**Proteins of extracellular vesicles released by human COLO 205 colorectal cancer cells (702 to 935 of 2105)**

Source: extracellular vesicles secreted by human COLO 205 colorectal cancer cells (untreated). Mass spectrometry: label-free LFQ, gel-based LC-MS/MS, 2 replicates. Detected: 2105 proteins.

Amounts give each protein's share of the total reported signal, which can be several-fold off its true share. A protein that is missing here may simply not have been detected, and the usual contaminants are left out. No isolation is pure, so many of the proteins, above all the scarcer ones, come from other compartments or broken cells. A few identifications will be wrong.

Glutathione S-transferase omega-1 (GSTO1): 130 ppm, detected in 1 of 2, annotated in: cytoplasm and cytosol; Carbonic anhydrase 12 (CA12): 130 ppm, annotated in: membrane and cell membrane; Renin receptor (ATP6AP2): 130 ppm, detected in 1 of 2, annotated in: endoplasmic reticulum and lysosome; E3 ubiquitin-protein ligase HUWE1 (HUWE1): 130 ppm, annotated in: cytoplasm and nucleus; Cysteine--tRNA ligase, cytoplasmic (CARS1): 130 ppm, annotated in: cytoplasm; Serine/arginine-rich splicing factor 6 (SRSF6): 130 ppm, annotated in: nucleus; Phosphatidylinositol 4-phosphate 3-kinase C2 domain-containing subunit alpha (PIK3C2A): 130 ppm, annotated in: cell membrane and cytoplasmic vesicle; Serine/threonine-protein phosphatase 2A catalytic subunit alpha isoform (PPP2CA): 130 ppm, annotated in: cytoplasm and nucleus; Melanotransferrin (MELTF): 130 ppm, annotated in: cell membrane; Protein NDRG3 (NDRG3): 130 ppm; SWI/SNF-related matrix-associated actin-dependent regulator of chromatin subfamily A member 5 (SMARCA5): 130 ppm, annotated in: nucleus and chromosome; Endothelial lipase (LIPG): 130 ppm, annotated in: secreted; Exosome complex exonuclease RRP44 (DIS3): 130 ppm, annotated in: cytoplasm and nucleus.
Semaphorin-4B (SEMA4B): 130 ppm, annotated in: membrane; EH domain-containing protein 2 (EHD2): 130 ppm, annotated in: cell membrane and membrane; E3 ubiquitin-protein ligase UBR4 (UBR4): 130 ppm, annotated in: cytoplasm and cytoskeleton; Cytoplasmic aconitate hydratase (ACO1): 130 ppm, annotated in: cytoplasm and cytosol; Platelet-activating factor acetylhydrolase IB subunit alpha1 (PAFAH1B3): 130 ppm, detected in 1 of 2, annotated in: cytoplasm; Ras-related protein Rab-11B (RAB11B/RAB11A): 130 ppm, detected in 1 of 2, annotated in: recycling endosome membrane and cytoplasmic vesicle; Poly(rC)-binding protein 2 (PCBP2/PCBP3): 130 ppm, annotated in: nucleus and cytoplasm; Small ribosomal subunit protein eS27 (RPS27): 130 ppm, detected in 1 of 2, annotated in: cytoplasm and nucleus; Beta-hexosaminidase subunit beta (HEXB): 130 ppm, annotated in: lysosome and cytoplasmic vesicle; Large ribosomal subunit protein eL20 (RPL18A): 130 ppm, detected in 1 of 2, annotated in: cytoplasm; AP-1 complex subunit mu-2 (AP1M2): 120 ppm, annotated in: Golgi and cytoplasmic vesicle; Vacuolar protein sorting-associated protein 29 (VPS29): 120 ppm, annotated in: cytoplasm and membrane; Progranulin (GRN): 120 ppm, annotated in: secreted and lysosome.
Cytosolic non-specific dipeptidase (CNDP2): 120 ppm, annotated in: cytoplasm; 26S proteasome non-ATPase regulatory subunit 6 (PSMD6): 120 ppm; Gamma-glutamyl hydrolase (GGH): 120 ppm, annotated in: secreted and extracellular space; CTP synthase 1 (CTPS1): 120 ppm, annotated in: cytoplasm and cytosol; Protein phosphatase 3 catalytic subunit alpha (PPP3CA): 120 ppm, annotated in: cytoplasm and cell membrane; 28S rRNA (cytosine(4447)-C(5))-methyltransferase (NOP2): 120 ppm, annotated in: nucleus and nucleolus; Proteasome activator complex subunit 1 (PSME1): 120 ppm; Semaphorin-3B (SEMA3B): 120 ppm, annotated in: secreted and endoplasmic reticulum; Transmembrane channel-like protein 7 (TMC7): 120 ppm, annotated in: membrane; Alpha-centractin (ACTR1A): 120 ppm, annotated in: cytoplasm and cytoskeleton; B-cell receptor-associated protein 31 (BCAP31): 120 ppm, detected in 1 of 2, annotated in: endoplasmic reticulum; SLIT and NTRK-like protein 6 (SLITRK6/SLITRK5): 120 ppm, annotated in: cell membrane; Large ribosomal subunit protein eL30 (RPL30): 120 ppm, detected in 1 of 2, annotated in: cytoplasm.
Coatomer subunit epsilon (COPE): 120 ppm, annotated in: cytoplasm and Golgi; Tripeptidyl-peptidase 2 (TPP2): 120 ppm, annotated in: cytoplasm and nucleus; Serine/arginine-rich splicing factor 7 (SRSF7): 120 ppm, annotated in: nucleus and cytoplasm; Phosphoribosylformylglycinamidine synthase (PFAS): 120 ppm, annotated in: cytoplasm; Rac GTPase-activating protein 1 (RACGAP1): 120 ppm, annotated in: nucleus and cytoplasm; Dihydropyrimidinase-related protein 2 (DPYSL2): 120 ppm, annotated in: cytoplasm and cytosol; Proteasome subunit alpha type-1 (PSMA1): 120 ppm, detected in 1 of 2, annotated in: cytoplasm and nucleus; 4-trimethylaminobutyraldehyde dehydrogenase (ALDH9A1): 120 ppm, annotated in: cytoplasm and cytosol; Large ribosomal subunit protein uL15 (RPL27A): 120 ppm, detected in 1 of 2, annotated in: cytoplasm; Equilibrative nucleoside transporter 1 (SLC29A1): 120 ppm, annotated in: basolateral cell membrane and apical cell membrane; Eukaryotic translation initiation factor 4 gamma 1 (EIF4G1): 120 ppm, annotated in: cytoplasm and nucleus; 1-phosphatidylinositol 4,5-bisphosphate phosphodiesterase delta-3 (PLCD3): 120 ppm, annotated in: membrane and cytoplasm; 26S proteasome non-ATPase regulatory subunit 14 (PSMD14): 120 ppm.
Coatomer subunit delta (ARCN1): 120 ppm, annotated in: cytoplasm and Golgi; Spermine synthase (SMS): 120 ppm; RNA-binding protein EWS (EWSR1): 120 ppm, annotated in: nucleus and cytoplasm; Laminin subunit gamma-2 (LAMC2): 120 ppm, annotated in: secreted and extracellular space; Amidophosphoribosyltransferase (PPAT): 120 ppm; Serine hydroxymethyltransferase, mitochondrial (SHMT2): 110 ppm, annotated in: mitochondrion and cytoplasm; Acetyl-CoA acetyltransferase, cytosolic (ACAT2): 110 ppm, annotated in: cytoplasm and cytosol; Large ribosomal subunit protein uL13 (RPL13A/RPL13AP3): 110 ppm, detected in 1 of 2, annotated in: cytoplasm; Exportin-7 (XPO7): 110 ppm, annotated in: cytoplasm and nucleus; Fermitin family homolog 1 (FERMT1): 110 ppm, annotated in: cytoplasm and cytoskeleton; Anterior gradient protein 2 homolog (AGR2): 110 ppm, annotated in: secreted and endoplasmic reticulum; Eukaryotic translation initiation factor 3 subunit E (EIF3E): 110 ppm, annotated in: cytoplasm and nucleus; Signal transducer and activator of transcription 1-alpha/beta (STAT1): 110 ppm, annotated in: cytoplasm and nucleus.
Signal recognition particle subunit SRP72 (SRP72): 110 ppm, annotated in: cytoplasm and endoplasmic reticulum; Calpain-1 catalytic subunit (CAPN1): 110 ppm, annotated in: cytoplasm and cell membrane; Growth factor receptor-bound protein 2 (GRB2): 110 ppm, detected in 1 of 2, annotated in: nucleus and cytoplasm; Aspartate aminotransferase, cytoplasmic (GOT1): 110 ppm, annotated in: cytoplasm; Pro-cathepsin H (CTSH): 110 ppm, annotated in: lysosome; Endophilin-A2 (SH3GL1/SH3GL2): 110 ppm, annotated in: cytoplasm and early endosome membrane; Transmembrane emp24 domain-containing protein 10 (TMED10): 110 ppm, detected in 1 of 2, annotated in: endoplasmic reticulum and Golgi; Serpin B6 (SERPINB6): 110 ppm, annotated in: cytoplasm; Eukaryotic translation initiation factor 3 subunit F (EIF3F): 110 ppm, annotated in: cytoplasm; Protein S100-A14 (S100A14): 110 ppm, detected in 1 of 2, annotated in: cytoplasm; Rab GDP dissociation inhibitor alpha (GDI1): 110 ppm, annotated in: cytoplasm and Golgi; Tripeptidyl-peptidase 1 (TPP1): 110 ppm, annotated in: lysosome and melanosome; Serine/threonine-protein kinase 26 (STK26): 110 ppm, annotated in: cytoplasm and Golgi.
Protein diaphanous homolog 1 (DIAPH1): 110 ppm, annotated in: cell membrane and cell projection; Small ribosomal subunit protein uS10 (RPS20): 110 ppm, detected in 1 of 2, annotated in: cytoplasm; Aflatoxin B1 aldehyde reductase member 2 (AKR7A2): 110 ppm, annotated in: mitochondrion and Golgi; Insulin-like growth factor-binding protein 4 (IGFBP4): 110 ppm, annotated in: secreted; Sorting nexin-6 (SNX6): 110 ppm, annotated in: early endosome and early endosome membrane; Eukaryotic translation initiation factor 2A (EIF2A): 110 ppm; Cullin-1 (CUL1): 110 ppm; Ribonucleoside-diphosphate reductase large subunit (RRM1): 110 ppm, annotated in: cytoplasm; Zinc finger CCCH-type antiviral protein 1 (ZC3HAV1/PARP12): 110 ppm, annotated in: cytoplasm and nucleus; Ras GTPase-activating protein 3 (RASA3): 110 ppm, annotated in: cell membrane; Regulator of nonsense transcripts 1 (UPF1): 110 ppm, annotated in: cytoplasm and p-body; Glyoxalase domain-containing protein 4 (GLOD4): 110 ppm, annotated in: mitochondrion; Proteasome activator complex subunit 2 (PSME2): 110 ppm.
Gamma-enolase (ENO2): 110 ppm, annotated in: cytoplasm and cell membrane; Tyrosine-protein kinase Lyn (LYN): 110 ppm, annotated in: cell membrane and nucleus; Large ribosomal subunit protein uL24 (RPL26): 110 ppm, detected in 1 of 2, annotated in: cytoplasm; GDP-mannose 4,6 dehydratase (GMDS): 110 ppm; Vesicle-fusing ATPase (NSF): 100 ppm, annotated in: cytoplasm; Nicotinate phosphoribosyltransferase (NAPRT): 100 ppm, annotated in: cytoplasm and cytosol; Transportin-3 (TNPO3): 100 ppm, annotated in: nucleus and cytoplasm; GMP synthase [glutamine-hydrolyzing] (GMPS): 100 ppm, annotated in: cytoplasm and cytosol; Small ribosomal subunit protein eS26 (RPS26/RPS26P11): 100 ppm, detected in 1 of 2, annotated in: cytoplasm and cytosol; START domain-containing protein 10 (STARD10): 100 ppm, annotated in: cell projection and cilium; Dickkopf-related protein 1 (DKK1/DKK2): 100 ppm, annotated in: secreted; Protein unc-45 homolog A (UNC45A): 100 ppm, annotated in: cytoplasm and perinuclear region; Lipopolysaccharide-responsive and beige-like anchor protein (LRBA): 100 ppm, annotated in: cell membrane and endoplasmic reticulum.
Testin (TES): 100 ppm, annotated in: cytoplasm and cell junction; Annexin A10 (ANXA10): 100 ppm; Eukaryotic peptide chain release factor subunit 1 (ETF1): 100 ppm, annotated in: cytoplasm; Large ribosomal subunit protein eL28 (RPL28): 100 ppm, annotated in: cytoplasm; V-set and immunoglobulin domain-containing protein 2 (VSIG2): 100 ppm, annotated in: membrane; Plasma membrane calcium-transporting ATPase 4 (ATP2B4): 100 ppm, annotated in: cell membrane and cell projection; Leucine-rich repeat-containing protein 1 (LRRC1): 100 ppm, annotated in: cytoplasm and membrane; AH receptor-interacting protein (AIP): 100 ppm, annotated in: cytoplasm; Casein kinase I isoform alpha (CSNK1A1/CSNK1A1L): 100 ppm, annotated in: cytoplasm and cytoskeleton; Na(+)/H(+) exchange regulatory cofactor NHE-RF2 (NHERF2): 100 ppm, annotated in: endomembrane system and nucleus; Citrate synthase, mitochondrial (CS): 99 ppm, annotated in: mitochondrion; Glutathione reductase, mitochondrial (GSR): 99 ppm, annotated in: mitochondrion and cytoplasm; Dual specificity mitogen-activated protein kinase kinase 1 (MAP2K1): 99 ppm, annotated in: cytoplasm and cytoskeleton.
Eukaryotic translation initiation factor 3 subunit H (EIF3H): 98 ppm, annotated in: cytoplasm; AP-1 complex subunit beta-1 (AP1B1): 98 ppm, annotated in: Golgi and cytoplasmic vesicle; DnaJ homolog subfamily B member 1 (DNAJB1): 98 ppm, annotated in: cytoplasm and nucleus; UDP-glucose 4-epimerase (GALE): 98 ppm; Actin-binding protein WASF2 (WASF2): 97 ppm, annotated in: cytoplasm and cytoskeleton; Enhancer of rudimentary homolog (ERH): 97 ppm, annotated in: nucleus; Kinesin light chain 4 (KLC4/KLC3): 97 ppm, annotated in: cytoplasm and cytoskeleton; Charged multivesicular body protein 4c (CHMP4C): 96 ppm, detected in 1 of 2, annotated in: cytoplasm and cytosol; Protein lifeguard 3 (TMBIM1): 96 ppm, annotated in: membrane and lysosome; Palmitoyltransferase ZDHHC5 (ZDHHC5): 96 ppm, annotated in: cell membrane and synapse; Diamine oxidase [copper-containing] (AOC1): 96 ppm, annotated in: secreted and extracellular space; Myelin protein zero-like protein 1 (MPZL1): 95 ppm, annotated in: membrane; Serine/threonine-protein kinase TAO1 (TAOK1): 95 ppm, annotated in: cytoplasm.
Disintegrin and metalloproteinase domain-containing protein 17 (ADAM17): 95 ppm, annotated in: cell membrane; Vacuolar protein sorting-associated protein 26A (VPS26A): 95 ppm, annotated in: cytoplasm and endosome membrane; Palmitoyl-protein thioesterase 1 (PPT1): 95 ppm, annotated in: lysosome and secreted; Proteasome subunit beta type-4 (PSMB4): 94 ppm, detected in 1 of 2, annotated in: cytoplasm and nucleus; Coxsackievirus and adenovirus receptor (CXADR): 94 ppm, annotated in: cell membrane and basolateral cell membrane; Protein transport protein Sec23B (SEC23B): 94 ppm, annotated in: cytoplasmic vesicle and copii-coated vesicle membrane; Heat shock 70 kDa protein 4L (HSPA4L): 94 ppm, annotated in: cytoplasm and nucleus; Mitogen-activated protein kinase kinase kinase kinase 4 (MAP4K4): 93 ppm, annotated in: cytoplasm; Y-box-binding protein 1 (YBX1): 93 ppm, annotated in: cytoplasm and nucleus; Prostaglandin E synthase 3 (PTGES3): 93 ppm, detected in 1 of 2, annotated in: cytoplasm; Ribose-phosphate pyrophosphokinase 1 (PRPS1): 92 ppm; Probable ATP-dependent RNA helicase DDX6 (DDX6): 92 ppm, annotated in: cytoplasm and p-body; Serine hydroxymethyltransferase, cytosolic (SHMT1): 92 ppm, annotated in: cytoplasm.
Lupus La protein (SSB): 92 ppm, annotated in: nucleus; Cytokine receptor-like factor 3 (CRLF3): 92 ppm, detected in 1 of 2, annotated in: cytoplasm; TNF receptor-associated factor 2 (TRAF2): 92 ppm, annotated in: cytoplasm; DnaJ homolog subfamily B member 11 (DNAJB11): 91 ppm, annotated in: endoplasmic reticulum; Destrin (DSTN): 90 ppm; Cell cycle control protein 50A (TMEM30A): 90 ppm, annotated in: membrane and cell membrane; Solute carrier family 12 member 7 (SLC12A7): 90 ppm, annotated in: cell membrane; Phosphatidylinositol transfer protein beta isoform (PITPNB): 90 ppm, annotated in: Golgi and endoplasmic reticulum; Protein S100-A4 (S100A4): 89 ppm, annotated in: secreted and nucleus; Nuclear RNA export factor 1 (NXF1): 89 ppm, detected in 1 of 2, annotated in: nucleus and nucleoplasm; WD repeat-containing protein 82 (WDR82): 89 ppm, annotated in: nucleus and chromosome; DNA-directed RNA polymerase II subunit RPB2 (POLR2B): 89 ppm, annotated in: nucleus; 26S proteasome regulatory subunit 6A (PSMC3): 89 ppm, annotated in: cytoplasm and nucleus.
Glutathione hydrolase 1 proenzyme (GGT1/GGT3P/GGT2P/…): 88 ppm, annotated in: cell membrane; Dyslexia-associated protein KIAA0319-like protein (KIAA0319L): 88 ppm, annotated in: cytoplasmic granule membrane and Golgi; C-terminal-binding protein 1 (CTBP1): 88 ppm, annotated in: cytoplasm and nucleus; 26S proteasome non-ATPase regulatory subunit 5 (PSMD5): 88 ppm; Ras-related protein Rab-6A (RAB6A): 88 ppm, annotated in: Golgi and cytoplasmic vesicle; Putative RNA-binding protein Luc7-like 2 (LUC7L2): 88 ppm, annotated in: nucleus and nucleoplasm; Pyridoxal kinase (PDXK): 88 ppm, annotated in: cytoplasm and cytosol; V-set and immunoglobulin domain-containing protein 10-like (VSIG10L): 88 ppm, annotated in: membrane; Cullin-3 (CUL3): 88 ppm, annotated in: nucleus and Golgi; Sodium-coupled neutral amino acid transporter 5 (SLC38A5): 87 ppm, annotated in: cell membrane; FACT complex subunit SSRP1 (SSRP1): 87 ppm, annotated in: nucleus and nucleolus; Serine/threonine-protein kinase MRCK alpha (CDC42BPA/DMPK): 87 ppm, annotated in: cytoplasm and cell projection; Eukaryotic translation initiation factor 6 (EIF6): 87 ppm, detected in 1 of 2, annotated in: cytoplasm and nucleus.
Disco-interacting protein 2 homolog A (DIP2A): 87 ppm, annotated in: cell membrane and mitochondrion; Laminin subunit beta-3 (LAMB3): 87 ppm, annotated in: secreted and extracellular space; Ubiquitin-conjugating enzyme E2 N (UBE2N): 85 ppm, annotated in: nucleus and cytoplasm; Vesicular integral-membrane protein VIP36 (LMAN2): 85 ppm, annotated in: endoplasmic reticulum and Golgi; Sequestosome-1 (SQSTM1): 85 ppm, annotated in: cytoplasmic vesicle and autophagosome; Ephrin type-A receptor 1 (EPHA1): 85 ppm, annotated in: cell membrane; AP-1 complex subunit gamma-1 (AP1G1): 85 ppm, annotated in: Golgi and cytoplasmic vesicle; Histidine--tRNA ligase, cytoplasmic (HARS1): 85 ppm, annotated in: cytoplasm; Nucleosome assembly protein 1-like 1 (NAP1L1): 84 ppm, annotated in: nucleus and melanosome; Small ribosomal subunit protein uS15 (RPS13): 84 ppm, annotated in: cytoplasm and nucleus; Carbonic anhydrase 9 (CA9): 84 ppm, annotated in: nucleus and nucleolus; Thioredoxin (TXN): 83 ppm, detected in 1 of 2, annotated in: nucleus and cytoplasm; Beta-1,4-galactosyltransferase 4 (B4GALT4): 83 ppm, annotated in: Golgi and secreted.
High mobility group protein B1 (HMGB1/HMGB1P1): 83 ppm, detected in 1 of 2, annotated in: nucleus and chromosome; Anion exchange protein 2 (SLC4A2): 82 ppm, annotated in: apical cell membrane and basolateral cell membrane; DNA-directed RNA polymerase II subunit RPB1 (POLR2A): 82 ppm, annotated in: nucleus and cytoplasm; Transcription elongation factor A protein 1 (TCEA1): 82 ppm, annotated in: nucleus; General transcription factor II-I (GTF2I/GTF2IRD2/GTF2IRD2B): 82 ppm, annotated in: cytoplasm and nucleus; Septin-10 (SEPTIN10): 82 ppm, annotated in: cytoplasm and cytoskeleton; Single Ig IL-1-related receptor (SIGIRR): 82 ppm, annotated in: membrane; Eukaryotic translation initiation factor 2 subunit 2 (EIF2S2): 82 ppm, annotated in: cytoplasm and cytosol; Serine/threonine-protein phosphatase 2A 55 kDa regulatory subunit B alpha isoform (PPP2R2A/PPP2R2C/PPP2R2B): 82 ppm; Inactive rhomboid protein 1 (RHBDF1): 81 ppm, annotated in: endoplasmic reticulum and Golgi; LIM and SH3 domain protein 1 (LASP1): 81 ppm, annotated in: cytoplasm and cell cortex; Serine/threonine-protein kinase PAK 4 (PAK4/PAK5): 81 ppm, annotated in: cytoplasm; Choline/ethanolamine transporter FLVCR1 (FLVCR1): 81 ppm, annotated in: cell membrane and mitochondrion.
Constitutive coactivator of PPAR-gamma-like protein 1 (FAM120A/FAM120A2P): 81 ppm, annotated in: cytoplasm and cell membrane; Syntaxin-binding protein 2 (STXBP2): 80 ppm; Protein arginine N-methyltransferase 5 (PRMT5): 80 ppm, annotated in: cytoplasm and nucleus; Small ribosomal subunit protein uS12 (RPS23): 80 ppm, detected in 1 of 2, annotated in: cytoplasm and cytosol; Cytosolic acyl coenzyme A thioester hydrolase (ACOT7): 80 ppm, annotated in: cytoplasm and cytosol; Spermidine synthase (SRM): 80 ppm; Tyrosine-protein kinase JAK1 (JAK1): 80 ppm, annotated in: endomembrane system; Importin subunit alpha-1 (KPNA2): 80 ppm, annotated in: cytoplasm and nucleus; Receptor tyrosine-protein kinase erbB-2 (ERBB2/ERBB4): 80 ppm, annotated in: cell membrane and cell projection; Twinfilin-1 (TWF1): 80 ppm, annotated in: cytoplasm and cytoskeleton; Argininosuccinate lyase (ASL): 79 ppm; Cystine/glutamate transporter (SLC7A11): 79 ppm, annotated in: cell membrane and cell projection; E3 ubiquitin/ISG15 ligase TRIM25 (TRIM25): 79 ppm, annotated in: cytoplasm and stress granule.
Serine/arginine-rich splicing factor 1 (SRSF1): 78 ppm, annotated in: cytoplasm and nucleus; Endothelin-converting enzyme 1 (ECE1): 78 ppm, annotated in: cell membrane; GDP-L-fucose synthase (GFUS): 78 ppm; Heterogeneous nuclear ribonucleoprotein D-like (HNRNPDL): 78 ppm, annotated in: nucleus and cytoplasm; Charged multivesicular body protein 3 (CHMP3): 78 ppm, detected in 1 of 2, annotated in: cytoplasm and cytosol; Ubiquitin carboxyl-terminal hydrolase 7 (USP7): 77 ppm, annotated in: nucleus and cytoplasm; Proteasome subunit alpha type-3 (PSMA3): 77 ppm, annotated in: cytoplasm and nucleus; Protein argonaute-2 (AGO2): 77 ppm, annotated in: cytoplasm and p-body; HLA class I histocompatibility antigen, B alpha chain (HLA-B): 77 ppm, annotated in: cell membrane and endoplasmic reticulum; Abl interactor 1 (ABI1): 77 ppm, annotated in: cytoplasm and nucleus; Cell growth-regulating nucleolar protein (LYAR): 77 ppm, annotated in: nucleus and nucleolus; MOB kinase activator 1A (MOB1A): 77 ppm; Protein ERGIC-53 (LMAN1): 76 ppm, annotated in: endoplasmic reticulum and Golgi.
HLA class I histocompatibility antigen, C alpha chain (HLA-C): 76 ppm, annotated in: cell membrane and endoplasmic reticulum; Erbin (ERBIN): 76 ppm, annotated in: cell junction and hemidesmosome; Casein kinase I isoform gamma-3 (CSNK1G3): 76 ppm, annotated in: cytoplasm; Eukaryotic translation initiation factor 3 subunit D (EIF3D): 76 ppm, annotated in: cytoplasm; Lysosomal protective protein (CTSA): 75 ppm, annotated in: lysosome; Protein transport protein Sec24C (SEC24C): 75 ppm, annotated in: cytoplasmic vesicle and copii-coated vesicle membrane; Protein S100-A11 (S100A11): 75 ppm, annotated in: cytoplasm and nucleus; Extracellular sulfatase Sulf-2 (SULF2): 75 ppm, annotated in: endoplasmic reticulum and Golgi; Putative hydrolase DDAH2 (DDAH2): 75 ppm, annotated in: cytoplasm and mitochondrion; Cation-independent mannose-6-phosphate receptor (IGF2R): 75 ppm, annotated in: Golgi and endosome membrane; DDB1- and CUL4-associated factor 7 (DCAF7): 74 ppm, annotated in: cytoplasm and nucleus; Serine incorporator 3 (SERINC3): 74 ppm, annotated in: cell membrane and Golgi; Rho guanine nucleotide exchange factor 1 (ARHGEF1): 74 ppm, annotated in: cytoplasm and membrane.